== Syntaxin 8 (Syx8), Drosophila melanogaster ==

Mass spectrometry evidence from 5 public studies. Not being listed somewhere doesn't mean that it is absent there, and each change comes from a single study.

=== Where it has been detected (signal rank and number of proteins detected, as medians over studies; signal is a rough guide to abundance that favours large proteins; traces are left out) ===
midgut: rank 1600 of 2400 (1 study)
S2R+ cells: rank 2400 of 4200 (1 study)
prepupa: rank 3800 of 6900 (1 study)
head: rank 3500 of 5800 (2 studies, 3500 to 3600)
larva: rank 3400 of 5000 (1 study)